Human primary adipocytes compared with the stromal vascular fraction of white adipose tissue (rows 1–395 of 2374)

Primary adipocytes and the stromal vascular fraction were obtained from human white adipose tissue and compared by label-free mass spectrometry. The stromal vascular fraction is a mixed population of preadipocytes, fibroblasts, endothelial cells, immune cells and blood cells.

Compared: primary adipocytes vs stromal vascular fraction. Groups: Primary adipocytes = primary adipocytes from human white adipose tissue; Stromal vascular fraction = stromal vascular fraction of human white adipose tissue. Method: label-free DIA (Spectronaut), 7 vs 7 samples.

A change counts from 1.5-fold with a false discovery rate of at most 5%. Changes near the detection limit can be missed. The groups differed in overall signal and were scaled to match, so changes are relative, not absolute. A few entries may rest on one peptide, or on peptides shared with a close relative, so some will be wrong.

Of 4676 proteins compared, 1138 were higher and 1236 lower in “Primary adipocytes” than in “Stromal vascular fraction”.

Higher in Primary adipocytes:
symbol,protein,fold,q
S100A1,Protein S100-A1,150x,1e-05
FHIP2B,FHF complex subunit HOOK-interacting protein 2B,76x,2e-09
S100B,Protein S100-B,61x,4e-09
GPD1,"Glycerol-3-phosphate dehydrogenase [NAD(+)], cytoplasmic",54x,8e-12
MMRN1,Multimerin-1,49x,6e-10
ITGB4,Integrin beta-4,47x,2e-09
PLIN1,Perilipin-1,46x,4e-12
PLIN4,"Isoform of Q96Q06, Perilipin-4",43x,1e-10
ABHD5,1-acylglycerol-3-phosphate O-acyltransferase ABHD5,42x,9e-10
CALB2,Calretinin,39x,2e-10
ACOT2,"Acyl-coenzyme A thioesterase 2, mitochondrial",37x,4e-07
GPT,Alanine aminotransferase 1,34x,5e-09
FASN,Fatty acid synthase,33x,3e-09
ADHFE1,"Hydroxyacid-oxoacid transhydrogenase, mitochondrial",28x,1e-05
C1orf21,Uncharacterized protein C1orf21,27x,0.008
UCHL1,Ubiquitin carboxyl-terminal hydrolase isozyme L1,22x,1e-06
FAH,Fumarylacetoacetase,21x,2e-11
ADIRF,Adipogenesis regulatory factor,17x,1e-08
HMCN1,Hemicentin-1,16x,5e-06
PDXK,Pyridoxal kinase,16x,2e-10
ALDOC,Fructose-bisphosphate aldolase C,16x,1e-08
LIPE,Hormone-sensitive lipase,15x,2e-10
MGLL,Monoglyceride lipase,15x,2e-09
ACSL1,Long-chain-fatty-acid--CoA ligase 1,15x,5e-10
CRYAB,Alpha-crystallin B chain,14x,4e-10
ACACB,Acetyl-CoA carboxylase 2,14x,2e-08
PRKAR2B,cAMP-dependent protein kinase type II-beta regulatory subunit,13x,1e-09
HSPB6,Heat shock protein beta-6,12x,3e-10
LGALS12,Galectin-12,12x,6e-10
S100A6,Protein S100-A6,11x,3e-05
SNTA1,Alpha-1-syntrophin,11x,7e-10
CREB3L1,Cyclic AMP-responsive element-binding protein 3-like protein 1,11x,0.004
SEPHS1,"Selenide, water dikinase 1",11x,1e-06
HSPA12A,Heat shock 70 kDa protein 12A,10x,1e-09
PGM1,Phosphoglucomutase-1,10x,2e-10
LMO7,LIM domain only protein 7,10x,4e-06
NOL3,Nucleolar protein 3,10x,2e-09
MPC1,Mitochondrial pyruvate carrier 1,10x,7e-09
KANK4,KN motif and ankyrin repeat domain-containing protein 4,10x,1e-08
RABGGTB,Geranylgeranyl transferase type-2 subunit beta,10x,3e-07
ACSS2,"Acetyl-coenzyme A synthetase, cytoplasmic",10x,2e-08
AIFM2,Ferroptosis suppressor protein 1,9.9x,2e-09
LAMA4,Laminin subunit alpha-4,9.7x,6e-10
ACO1,Cytoplasmic aconitate hydratase,9.6x,1e-10
PHGDH,D-3-phosphoglycerate dehydrogenase,9.2x,7e-07
C19orf12,Protein C19orf12,9.2x,9e-07
DYNLL1,"Dynein light chain 1, cytoplasmic",9.1x,0.009
LDHB,L-lactate dehydrogenase B chain,9.1x,1e-08
SORBS1,Sorbin and SH3 domain-containing protein 1,9x,2e-08
IDH1,Isocitrate dehydrogenase [NADP] cytoplasmic,8.9x,7e-10
PNPLA2,Patatin-like phospholipase domain-containing protein 2,8.8x,6e-09
SNCG,Gamma-synuclein,8.8x,3e-09
AKR1C2,Aldo-keto reductase family 1 member C2,8.8x,4e-09
CHM,Rab proteins geranylgeranyltransferase component A 1,8.8x,5e-05
GSTM4,Glutathione S-transferase Mu 4,8.7x,0.003
CREBZF,CREB/ATF bZIP transcription factor,8.6x,5e-10
ALDH1L1,Cytosolic 10-formyltetrahydrofolate dehydrogenase,8.5x,5e-09
CYB5A,Cytochrome b5,8x,8e-09
PSAT1,Phosphoserine aminotransferase,8x,0.0002
OR1M1,Olfactory receptor 1M1,7.8x,6e-08
PYGL,"Glycogen phosphorylase, liver form",7.8x,2e-09
MGST1,Microsomal glutathione S-transferase 1,7.6x,6e-10
RAB1A,Ras-related protein Rab-1A,7.6x,8e-06
ARHGAP45,Rho GTPase-activating protein 45,7.6x,4e-07
ECHDC1,Ethylmalonyl-CoA decarboxylase,7.5x,9e-09
CKB,Creatine kinase B-type,7.4x,1e-07
CAP2,Adenylyl cyclase-associated protein 2,7.3x,6e-07
SAR1B,Small COPII coat GTPase SAR1B,7.3x,1e-10
SLC9A9,Sodium/hydrogen exchanger 9,7.3x,4e-06
ACACA,Acetyl-CoA carboxylase 1,7.1x,2e-06
SMTN,Smoothelin,7.1x,6e-09
NID1,Nidogen-1,7x,5e-09
PHLDB1,Pleckstrin homology-like domain family B member 1,7x,4e-09
AKR1C3,Aldo-keto reductase family 1 member C3,7x,5e-09
PLAAT3,Phospholipase A and acyltransferase 3,7x,1e-06
SAR1A,Small COPII coat GTPase SAR1A,6.9x,3e-07
SLC19A3,Thiamine transporter 2,6.8x,9e-07
DBI,Acyl-CoA-binding protein,6.7x,2e-09
SSU72,RNA polymerase II subunit A C-terminal domain phosphatase SSU72,6.7x,5e-06
RIDA,2-iminobutanoate/2-iminopropanoate deaminase,6.7x,2e-08
QDPR,Dihydropteridine reductase,6.7x,1e-09
ILK,Scaffold protein ILK,6.7x,8e-08
MTHFD1,"C-1-tetrahydrofolate synthase, cytoplasmic",6.6x,9e-10
HADH,"Hydroxyacyl-coenzyme A dehydrogenase, mitochondrial",6.6x,1e-08
ME1,NADP-dependent malic enzyme,6.6x,2e-08
ACY1,Aminoacylase-1,6.4x,1e-09
TLN2,Talin-2,6.2x,2e-11
MRAS,Ras-related protein M-Ras,6.2x,2e-06
STBD1,Starch-binding domain-containing protein 1,6.1x,3e-07
NQO1,NAD(P)H dehydrogenase [quinone] 1,6.1x,4e-07
TNS1,"Isoform of Q9HBL0, Tensin-1",5.9x,9e-10
MDH1,"Malate dehydrogenase, cytoplasmic",5.9x,2e-09
FAM8A1,Protein FAM8A1,5.9x,5e-05
DNAJC25,DnaJ homolog subfamily C member 25,5.9x,0.0002
LAMB2,Laminin subunit beta-2,5.9x,1e-09
CAV2,Caveolin-2,5.9x,2e-07
SYNM,Synemin,5.9x,1e-07
INTS3,Integrator complex subunit 3,5.9x,9e-07
CDV3,Protein CDV3 homolog,5.9x,2e-08
TUBB3,Tubulin beta-3 chain,5.9x,7e-05
ASS1,Argininosuccinate synthase,5.8x,2e-09
INPP5D,"Phosphatidylinositol 3,4,5-trisphosphate 5-phosphatase 1",5.7x,2e-05
MPC2,Mitochondrial pyruvate carrier 2,5.7x,1e-09
EHD2,EH domain-containing protein 2,5.7x,3e-09
LGALS8,Galectin-8,5.7x,0.003
RPAP3,RNA polymerase II-associated protein 3,5.7x,0.0003
ALDH3A2,Aldehyde dehydrogenase family 3 member A2,5.7x,1e-09
PBLD,Phenazine biosynthesis-like domain-containing protein,5.7x,4e-08
RAP2C,Ras-related protein Rap-2c,5.6x,2e-06
LAMC1,Laminin subunit gamma-1,5.6x,5e-09
NID2,Nidogen-2,5.6x,6e-07
HK2,"Isoform of P52789, Hexokinase",5.6x,7e-07
C8orf82,UPF0598 protein C8orf82,5.6x,8e-08
PEX19,Peroxisomal biogenesis factor 19,5.4x,3e-06
LDAH,Lipid droplet-associated hydrolase,5.4x,2e-08
AKAP12,A-kinase anchor protein 12,5.3x,1e-07
FHL1,Four and a half LIM domains protein 1,5.3x,9e-06
DHRS3,Short-chain dehydrogenase/reductase 3,5.3x,1e-06
LAMB1,Laminin subunit beta-1,5.3x,5e-07
GSTM2,Glutathione S-transferase Mu 2,5.3x,3e-07
YWHAG,14-3-3 protein gamma,5.2x,1e-09
IDI1,Isopentenyl-diphosphate Delta-isomerase 1,5.2x,0.02
DECR2,"Peroxisomal 2,4-dienoyl-CoA reductase [(3E)-enoyl-CoA-producing]",5.1x,2e-05
ABHD14B,Putative protein-lysine deacylase ABHD14B,5.1x,5e-09
RAP1A,Ras-related protein Rap-1A,5x,6e-08
TSTD1,Thiosulfate:glutathione sulfurtransferase,4.9x,7e-06
RETSAT,"All-trans-retinol 13,14-reductase",4.9x,6e-07
FTL,Ferritin light chain,4.9x,8e-07
ATP5MF-PTCD1,"ATP5MF-PTCD1 readthrough, PPR_long domain-containing protein",4.9x,1e-05
TINAGL1,Tubulointerstitial nephritis antigen-like,4.8x,3e-07
HEBP2,Heme-binding protein 2,4.7x,3e-09
RSU1,Ras suppressor protein 1,4.7x,4e-08
PLCD3,"1-phosphatidylinositol 4,5-bisphosphate phosphodiesterase delta-3",4.7x,4e-06
MMP24OS,Protein MMP24OS,4.7x,3e-07
AKAP8L,A-kinase anchor protein 8-like,4.6x,0.004
HSD11B1,11-beta-hydroxysteroid dehydrogenase 1,4.6x,0.0001
CLMN,Calmin,4.6x,5e-06
AKT2,RAC-beta serine/threonine-protein kinase,4.6x,2e-09
RDH5,Retinol dehydrogenase 5,4.5x,2e-05
TRARG1,Trafficking regulator of GLUT4 1,4.5x,3e-07
MTARC1,Mitochondrial amidoxime-reducing component 1,4.5x,4e-06
DHRS11,Dehydrogenase/reductase SDR family member 11,4.5x,5e-06
CAVIN3,Caveolae-associated protein 3,4.5x,7e-09
DNPH1,5-hydroxymethyl-dUMP N-hydrolase,4.5x,2e-06
SCRN2,Secernin-2,4.5x,1e-06
HYI,Putative hydroxypyruvate isomerase,4.5x,2e-07
CNIH4,Protein cornichon homolog 4,4.4x,4e-05
DCUN1D3,DCN1-like protein 3,4.4x,2e-09
SGCG,Gamma-sarcoglycan,4.4x,3e-07
GOLT1B,Vesicle transport protein GOT1B,4.4x,4e-06
ACAD11,Acyl-CoA dehydrogenase family member 11,4.4x,9e-08
GBE1,"1,4-alpha-glucan-branching enzyme",4.4x,1e-09
DCXR,L-xylulose reductase,4.3x,9e-06
CNTNAP1,Contactin-associated protein 1,4.3x,0.01
CSAD,Cysteine sulfinic acid decarboxylase,4.3x,2e-05
SPHK2,Sphingosine kinase 2,4.2x,5e-06
CAVIN1,Caveolae-associated protein 1,4.2x,3e-08
CES1,Liver carboxylesterase 1,4.2x,1e-06
PLOD2,"Procollagen-lysine,2-oxoglutarate 5-dioxygenase 2",4.2x,2e-06
PSMB5,Proteasome subunit beta type-5,4.2x,1e-05
UBL4A,Ubiquitin-like protein 4A,4.1x,2e-05
SAA1,Serum amyloid A-1 protein,4.1x,0.0001
PIGBOS1,Protein PIGBOS1,4.1x,0.0002
LIN7A,Protein lin-7 homolog A,4.1x,4e-07
OPLAH,5-oxoprolinase,4.1x,2e-09
PC,"Pyruvate carboxylase, mitochondrial",4.1x,4e-08
STXBP1,Syntaxin-binding protein 1,4.1x,1e-08
PYGM,"Glycogen phosphorylase, muscle form",4.1x,0.0004
ALDH2,"Aldehyde dehydrogenase, mitochondrial",4.1x,3e-08
YAP1,Transcriptional coactivator YAP1,4.1x,2e-07
PALS2,Protein PALS2,4.1x,3e-07
MCAM,Cell surface glycoprotein MUC18,4x,2e-07
ABCC6,ATP-binding cassette sub-family C member 6,4x,0.004
SLC16A7,Monocarboxylate transporter 2,4x,4e-07
PHLDA3,Pleckstrin homology-like domain family A member 3,4x,3e-06
CRADD,Death domain-containing protein CRADD,4x,0.0007
UAP1,UDP-N-acetylhexosamine pyrophosphorylase,4x,9e-08
RAD23B,UV excision repair protein RAD23 homolog B,4x,2e-08
MTHFS,5-formyltetrahydrofolate cyclo-ligase,4x,2e-05
RRAS2,Ras-related protein R-Ras2,4x,3e-09
ACYP2,Acylphosphatase-2,4x,1e-05

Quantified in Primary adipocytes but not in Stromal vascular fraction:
gene,protein,replicates_detected
PPP1R1A,Protein phosphatase 1 regulatory subunit 1A,7/7
PPP1R1B,Protein phosphatase 1 regulatory subunit 1B,7/7
KIAA0408,Uncharacterized protein KIAA0408,7/7
TMEM230,Transmembrane protein 230,7/7
ADSS1,Adenylosuccinate synthetase isozyme 1,7/7
PNMA1,Paraneoplastic antigen Ma1,6/7
HSPB7,Heat shock protein beta-7,7/7
PLIN5,Perilipin-5,7/7
TOM1L1,TOM1-like protein 1,7/7
RWDD1,RWD domain-containing protein 1,7/7
GDA,Guanine deaminase,7/7
PDZD2,PDZ domain-containing protein 2,7/7
LYRM1,LYR motif-containing protein 1,7/7
OR2A14,Olfactory receptor,7/7
ETFRF1,Electron transfer flavoprotein regulatory factor 1,7/7
MLX,Max-like protein X,7/7
C1orf50,Uncharacterized protein C1orf50,6/7
PLCD4,"1-phosphatidylinositol 4,5-bisphosphate phosphodiesterase delta-4",7/7
KCTD21,BTB/POZ domain-containing protein KCTD21,6/7
THNSL2,Threonine synthase-like 2,6/7
PPM1L,Protein phosphatase 1L,6/7
ITPRIPL2,"Inositol 1,4,5-trisphosphate receptor-interacting protein-like 2",7/7
ACOT4,Peroxisomal succinyl-coenzyme A thioesterase,6/7
MRPL34,Large ribosomal subunit protein bL34m,7/7
CEBPA,CCAAT/enhancer-binding protein alpha,6/7
MAPK10,"Isoform of P53779, Mitogen-activated protein kinase",6/7
RSC1A1,Regulatory solute carrier protein family 1 member 1,6/7
MACROD2,ADP-ribose glycohydrolase MACROD2,6/7
MDFIC,MyoD family inhibitor domain-containing protein,6/7
IDNK,Probable gluconokinase,6/7
CDC37L1,Hsp90 co-chaperone Cdc37-like 1,7/7
TUBB2B,Tubulin beta-2B chain,7/7

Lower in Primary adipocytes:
gene,name,fold,q
CLEC3B,Tetranectin,210x,5e-07
S100A9,Protein S100-A9,88x,5e-07
LCP1,Plastin-2,62x,2e-09
LYZ,Lysozyme C,62x,1e-07
ELANE,Neutrophil elastase,59x,2e-05
RHAG,Ammonium transporter Rh type A,58x,2e-06
CMA1,Chymase,55x,9e-10
DNAJC16,DnaJ homolog subfamily C member 16,48x,2e-05
LTF,Lactotransferrin,45x,2e-06
CORO1A,Coronin-1A,45x,5e-08
ALOX5AP,Arachidonate 5-lipoxygenase-activating protein,42x,1e-08
CTSG,Cathepsin G,42x,5e-09
MPO,Myeloperoxidase,42x,3e-07
SLC4A1,Band 3 anion transport protein,40x,8e-07
PRTN3,Myeloblastin,39x,6e-06
SNCA,Alpha-synuclein,35x,1e-05
HLA-DRA,"HLA class II histocompatibility antigen, DR alpha chain",35x,2e-08
EPB42,Protein 4.2,34x,7e-05
CYBB,NADPH oxidase 2,30x,4e-06
EMP3,Epithelial membrane protein 3,30x,7e-09
GRIP2,Glutamate receptor-interacting protein 2,29x,0.0003
ANPEP,Aminopeptidase N,29x,4e-10
LMNB1,Lamin-B1,27x,6e-07
HBA1,Hemoglobin subunit alpha,25x,1e-05
FSCN1,Fascin,24x,2e-07
CA1,Carbonic anhydrase 1,24x,4e-05
F13A1,Coagulation factor XIII A chain,24x,6e-08
ANK1,Ankyrin-1,21x,4e-05
CAMP,Cathelicidin antimicrobial peptide,21x,7e-05
TPSB2,"Isoform of P20231, Peptidase S1 domain-containing protein",21x,1e-07
SAMHD1,Deoxynucleoside triphosphate triphosphohydrolase SAMHD1,21x,4e-12
CDH13,Cadherin-13,21x,3e-08
SERPINF2,Alpha-2-antiplasmin,20x,0.0006
BPI,Bactericidal permeability-increasing protein,20x,0.0003
PADI4,Protein-arginine deiminase type-4,20x,0.0003
CLDN5,Claudin-5,19x,1e-06
RBP7,Retinoid-binding protein 7,17x,6e-07
H1-10,Histone H1.10,17x,2e-08
ANXA3,Annexin A3,17x,9e-07
CLIC5,Chloride intracellular channel protein 5,17x,2e-05
HLA-B,"HLA class I histocompatibility antigen, B alpha chain",17x,1e-09
SLC2A1,"Solute carrier family 2, facilitated glucose transporter member 1",17x,0.0001
S100A8,Protein S100-A8,17x,2e-05
BST2,Bone marrow stromal antigen 2,16x,2e-08
GIMAP1-GIMAP5,"GIMAP1-GIMAP5 readthrough, GIMAP1-GIMAP5 readthrough",16x,2e-07
TPM3,Tropomyosin alpha-3 chain,16x,2e-09
MRC1,Macrophage mannose receptor 1,16x,3e-07
EHBP1L1,EH domain-binding protein 1-like protein 1,16x,4e-07
AACS,Acetoacetyl-CoA synthetase,15x,7e-05
ENSEMBL:ENSBTAP00000007350,taurus) similar to Complement C4-A precursor,15x,1e-06
H2AZ1/H2AZ2,Histone H2A.Z,14x,2e-09
H1-4,Histone H1.4,14x,6e-09
PPL,Periplakin,14x,3e-08
CA4,Carbonic anhydrase 4,14x,7e-07
HBD,Hemoglobin subunit delta,14x,0.0001
THY1,Thy-1 membrane glycoprotein,14x,2e-07
A2M,Alpha-2-macroglobulin,13x,6e-09
MYO1B,Unconventional myosin-Ib,13x,4e-08
VTN,Vitronectin,13x,2e-09
ITFG1,T-cell immunomodulatory protein,13x,6e-06
C4A,Complement C4-A,13x,4e-08
ARHGDIB,Rho GDP-dissociation inhibitor 2,13x,3e-08
UBAC2,Ubiquitin-associated domain-containing protein 2,13x,0.001
IGLL5,Immunoglobulin lambda-like polypeptide 5,13x,8e-07
IFITM3,Interferon-induced transmembrane protein 3,13x,2e-08
F2,Prothrombin,13x,2e-07
CA2,Carbonic anhydrase 2,13x,6e-05
CMTM5,CKLF-like MARVEL transmembrane domain-containing protein 5,12x,0.0002
GGT5,Glutathione hydrolase 5 proenzyme,12x,4e-06
PTPRC,Receptor-type tyrosine-protein phosphatase C,12x,2e-05
FBN1,Fibrillin-1,12x,1e-06
ENSEMBL:ENSBTAP00000024462,taurus) 47 kDa protein,12x,7e-07
DPYSL3,Dihydropyrimidinase-related protein 3,12x,1e-07
HMGN3,"Isoform of Q15651, High mobility group nucleosome-binding domain-containing protein 3",12x,1e-08
HLA-DRB1,"HLA class II histocompatibility antigen, DRB1 beta chain",12x,4e-09
BASP1,Brain acid soluble protein 1,12x,7e-05
CD44,CD44 antigen,12x,2e-10
ESAM,Endothelial cell-selective adhesion molecule,12x,7e-07
PECAM1,Platelet endothelial cell adhesion molecule,12x,2e-07
H1-5,Histone H1.5,11x,4e-08
H2BC12/H2BC12L/H2BC5/…,Histone H2B type 1-K,11x,9e-10
APCS,Serum amyloid P-component,11x,6e-08
SERPINC1,Antithrombin-III,11x,6e-07
H2AX,Histone H2AX,11x,1e-05
FCGRT,IgG receptor FcRn large subunit p51,11x,2e-06
PAFAH1B3,Platelet-activating factor acetylhydrolase IB subunit alpha1,11x,0.0001
HLA-DPA1,"HLA class II histocompatibility antigen, DP alpha 1 chain",11x,9e-06
HEXB,Beta-hexosaminidase subunit beta,11x,7e-08
MACROH2A2,Core histone macro-H2A.2,11x,9e-08
HSPA12B,Heat shock 70 kDa protein 12B,11x,2e-06
OAS2,2'-5'-oligoadenylate synthase 2,10x,2e-05
AMBP,Protein AMBP,10x,0.01
H4C1,Histone H4,10x,1e-09
TES,Testin,10x,1e-08
NES,Nestin,10x,3e-06
PODXL,Podocalyxin,10x,1e-05
STAG2,Cohesin subunit SA-2,10x,2e-07
SMIM1,Small integral membrane protein 1,10x,0.0008
IFI16,Gamma-interferon-inducible protein 16,10x,7e-05
TENM3,Teneurin-3,10x,9e-07
TMPO,"Lamina-associated polypeptide 2, isoforms beta/gamma",10x,3e-08
FERMT3,Fermitin family homolog 3,9.9x,1e-05
BPGM,Bisphosphoglycerate mutase,9.8x,0.0002
HLA-DQB1,"HLA class II histocompatibility antigen, DQ beta 1 chain",9.7x,0.0004
ADGRL4,Adhesion G protein-coupled receptor L4,9.7x,2e-06
SPTB,"Spectrin beta chain, erythrocytic",9.6x,0.0002
ANK3,Ankyrin-3,9.5x,0.006
VAMP8,Vesicle-associated membrane protein 8,9.5x,1e-06
BBS7,BBSome complex member BBS7,9.5x,0.001
PML,Protein PML,9.4x,2e-09
HBG1,Hemoglobin subunit gamma-1,9.3x,0.0003
UBE2L6,Ubiquitin/ISG15-conjugating enzyme E2 L6,9.3x,3e-07
CSRP1,Cysteine and glycine-rich protein 1,9.2x,1e-06
FN1,Fibronectin,9.2x,4e-06
STMN1,Stathmin,9.2x,2e-07
ACTA2,"Actin, aortic smooth muscle",9.1x,9e-08
TAPBP,Tapasin,9x,2e-09
CYGB,Cytoglobin,8.9x,1e-05
NRM,Nurim,8.8x,4e-08
RALY,RNA-binding protein Raly,8.6x,2e-10
TPM1,Tropomyosin alpha-1 chain,8.5x,3e-09
ADAR,Double-stranded RNA-specific adenosine deaminase,8.4x,9e-09
HSD17B13,17-beta-hydroxysteroid dehydrogenase 13,8.3x,2e-05
OGN,Mimecan,8.3x,4e-06
SLC2A3,"Solute carrier family 2, facilitated glucose transporter member 3",8.3x,0.0007
SMAP2,Stromal membrane-associated protein 2,8.2x,4e-08
TGM2,Protein-glutamine gamma-glutamyltransferase 2,8.1x,1e-08
MACROH2A1,Core histone macro-H2A.1,8.1x,2e-08
SEPTIN6,Septin-6,8x,8e-07
PSMB8,Proteasome subunit beta type-8,7.9x,2e-07
KIAA1217,Sickle tail protein homolog,7.9x,6e-06
HDGFL2,Hepatoma-derived growth factor-related protein 2,7.9x,1e-08
REFSEQ:XP_001252647,taurus) similar to endopin 2B,7.9x,6e-07
KCTD12,BTB/POZ domain-containing protein KCTD12,7.9x,1e-08
LXN,Latexin,7.8x,1e-06
HCLS1,Hematopoietic lineage cell-specific protein,7.8x,2e-07
APOB,Apolipoprotein B-100,7.8x,2e-06
GCA,Grancalcin,7.8x,1e-05
HLA-DPB1,"HLA class II histocompatibility antigen, DP beta 1 chain",7.7x,5e-06
NAV3,Neuron navigator 3,7.6x,4e-08
PTMA,Prothymosin alpha,7.6x,2e-07
EPX,Eosinophil peroxidase,7.5x,0.0002
LRRFIP1,Leucine-rich repeat flightless-interacting protein 1,7.4x,4e-08
VASP,Vasodilator-stimulated phosphoprotein,7.4x,4e-09
DCLK1,Serine/threonine-protein kinase DCLK1,7.3x,7e-06
SFXN3,Sideroflexin-3,7.3x,3e-09
NRF1,Nuclear respiratory factor 1,7.2x,7e-08
H1-0,Histone H1.0,7.2x,4e-07
HMGN1,Non-histone chromosomal protein HMG-14,7.2x,6e-09
HEXA,Beta-hexosaminidase subunit alpha,7.2x,1e-07
CREG1,Protein CREG1,7x,2e-07
ACE,Angiotensin-converting enzyme,7x,2e-05
BAZ1B,Tyrosine-protein kinase BAZ1B,6.9x,2e-05
TBXAS1,Thromboxane-A synthase,6.9x,8e-07
TPM4,Tropomyosin alpha-4 chain,6.9x,3e-09
HP1BP3,Heterochromatin protein 1-binding protein 3,6.9x,2e-08
MMP9,Matrix metalloproteinase-9,6.8x,0.0001
DNAJC9,DnaJ homolog subfamily C member 9,6.8x,1e-07
ITGA2B,Integrin alpha-IIb,6.8x,0.0004
ITIH2,Inter-alpha-trypsin inhibitor heavy chain H2,6.8x,0.0003
ITGB3,Integrin beta-3,6.7x,0.0004
ENDOD1,Endonuclease domain-containing 1 protein,6.7x,7e-08
NCEH1,Neutral cholesterol ester hydrolase 1,6.7x,2e-06
TAP2,Antigen peptide transporter 2,6.6x,2e-06
UGP2,"Isoform of Q16851, UTP--glucose-1-phosphate uridylyltransferase",6.6x,1e-06
FLNB,Filamin-B,6.6x,3e-07
SMARCA5,SWI/SNF-related matrix-associated actin-dependent regulator of chromatin subfamily A member 5,6.5x,2e-05
EFHD2,EF-hand domain-containing protein D2,6.4x,4e-07
GIMAP4,GTPase IMAP family member 4,6.3x,3e-05
ARHGAP18,Rho GTPase-activating protein 18,6.3x,1e-09
PLCG2,"1-phosphatidylinositol 4,5-bisphosphate phosphodiesterase gamma-2",6.3x,2e-05
HP,Haptoglobin,6.2x,3e-06
COL5A2,Collagen alpha-2(V) chain,6.2x,3e-05
ITGB2,"Isoform of P05107, Integrin beta",6.2x,0.0003
H2BC11/H2BC17/H2BC3/…,Histone H2B type 1-J,6.1x,5e-07
DCN,Decorin,6.1x,2e-06
MECP2,Methyl-CpG-binding protein 2,6.1x,5e-07
LMNB2,Lamin-B2,6x,6e-09
EZR,Ezrin,6x,4e-08
S1PR1,Sphingosine 1-phosphate receptor 1,6x,1e-05
APOL3,Apolipoprotein L3,6x,7e-05
ADD1,Alpha-adducin,5.9x,2e-06

Adipocytes are higher in lipolysis proteins (hormone-sensitive lipase, monoglyceride lipase, ABHD5, perilipins) and lipogenic enzymes (FASN, ACACB, GPD1). The stromal vascular fraction is higher in neutrophil granule proteins (elastase, myeloperoxidase, proteinase 3, cathepsin G, lactotransferrin), mast-cell chymase and red-cell proteins (band 3, RHAG, protein 4.2, hemoglobin), because it carries blood and immune cells. The adipocyte fraction is also strongly higher in calretinin, integrin beta-4 and multimerin-1, markers of mesothelial, epithelial and endothelial cells, so it is not a pure adipocyte preparation. This compares two different cell populations, so most differences reflect cell composition.